# Glutathione S-transferase P (GSTP1) in Bos taurus

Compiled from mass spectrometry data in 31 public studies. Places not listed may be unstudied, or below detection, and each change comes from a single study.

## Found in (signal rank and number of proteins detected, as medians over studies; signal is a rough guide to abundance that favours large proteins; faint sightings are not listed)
• rumen wall	#16 of 560 (1 study)
• submandibular gland	#40 of 3100 (1 study)
• anterior pituitary	#89 of 3800 (1 study)
• corpus luteum	#63 of 1700 (1 study)
• kidney	#170 of 5200 (1 study)
• endometrial epithelial cells	#99 of 1700 (1 study)
• cumulus cells	#120 of 2100 (1 study)
• skeletal muscle	#99 of 940 (1 study)
• arcuate nucleus	#250 of 4300 (1 study)
• vitreous humor	#130 of 1200 (1 study)
• granulosa cells	#260 of 4100 (1 study)
• cerebral cortex	#140 of 1200 (1 study)
• testis	#280 of 4400 (1 study)
• liver	#120 of 720 (1 study)
• longissimus thoracis muscle	#130 of 600 (1 study)
• rumen epithelium	#360 of 3000 (1 study)
• blastocyst	#450 of 2200 (2 studies, 180 to 720)
• embryo	#420 of 1700 (1 study)
• milk somatic cells	#390 of 1500 (1 study)
• oocytes	#290 of 700 (2 studies, 180 to 400)
• 4-6 cell embryo	#530 of 1600 (1 study)
• 8-12 cell embryo	#600 of 1600 (1 study)
• myoblasts	#1700 of 4800 (1 study)

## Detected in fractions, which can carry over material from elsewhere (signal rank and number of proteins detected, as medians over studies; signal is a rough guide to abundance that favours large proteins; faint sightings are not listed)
• lens cortex, soluble fraction	#34 of 710 (1 study)
• BL20 cells, extracellular vesicles (Bos taurus with Theileria annulata)	#120 of 810 (1 study)
• lens cortex, insoluble fraction	#170 of 1200 (1 study)
• rod outer segments, membranes	#280 of 2900 (1 study)
• vitreous humor, extracellular vesicles	#170 of 970 (1 study)
• uterine fluid, extracellular vesicles	#250 of 2100 (1 study)
• bone, guanidine HCl extract	#140 of 620 (1 study)
• bone, hydroxylamine extract	#120 of 410 (1 study)
• seminal plasma, extracellular vesicles	#250 of 1800 (1 study)
• heart, mitochondria	#680 of 3500 (1 study)
• ovarian medulla, decellularized extracellular matrix	#610 of 2200 (1 study)
• oviduct, decellularized extracellular matrix	#730 of 2500 (1 study)

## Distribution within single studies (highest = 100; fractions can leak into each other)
• ovarian cortex decellularized extracellular matrix 100, ovarian medulla decellularized extracellular matrix 88, oviduct decellularized extracellular matrix 70, endometrium decellularized extracellular matrix 43

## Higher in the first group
• corpus luteum of German Fleckvieh dairy cows | estrous cycle day 8-12 vs day 5-7 | 1.8× (n=8)
• small extracellular vesicles isolated by ultracentrifugation from foetal bovine serum | heat inactivation after EV depletion vs no heat inactivation | 4.9× (n=3)
• small extracellular vesicles isolated by ultracentrifugation from foetal bovine serum | heat inactivation after EV depletion vs heat inactivation before EV depletion | 2.6× (n=3)
• primary bovine myoblast lines derived from skeletal muscle and expanded in culture | conventional differentiation medium vs undifferentiated myoblasts in myoblast medium | 2.2× (n=2)

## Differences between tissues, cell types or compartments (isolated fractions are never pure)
• Bos taurus decellularized extracellular matrix | endometrium vs oviduct | 1.6× lower (n=10)
• insoluble fraction of lens cortex fiber cells from bovine lenses | outer cortex region 2 vs inner cortex | 2.4× lower (n=4)